## tagD – Glycerol-3-phosphate cytidylyltransferase, Bacillus subtilis

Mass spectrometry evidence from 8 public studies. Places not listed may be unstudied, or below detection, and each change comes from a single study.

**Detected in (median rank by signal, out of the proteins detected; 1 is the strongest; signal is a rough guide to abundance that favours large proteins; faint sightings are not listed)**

  cultured cells	no. 360 of 1700 (6 studies, 80 to 430)
  pellicle biofilm	no. 570 of 2500 (1 study)
  spores and germinating cells	no. 1000 of 1500 (1 study)

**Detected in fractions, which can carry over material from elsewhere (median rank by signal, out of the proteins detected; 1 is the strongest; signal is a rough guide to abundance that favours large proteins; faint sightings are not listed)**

  cultured cells, soluble fraction	no. 350 of 1700 (1 study)

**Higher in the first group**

  ymcA deletion vs (p)ppGpp0 parent, late exponential phase — Bacillus subtilis 168 cells grown in LB — 1.8× (n=4)

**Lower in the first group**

  transition phase vs late exponential phase, ymcA deletion — Bacillus subtilis 168 cells grown in LB — 1.9× (n=4)
  20 h vs 8 h of biofilm growth — pellicle biofilm of Bacillus subtilis NCIB 3610 — 1.7× (n=3)
  32 h vs 8 h of biofilm growth — pellicle biofilm of Bacillus subtilis NCIB 3610 — 2.1× (n=3)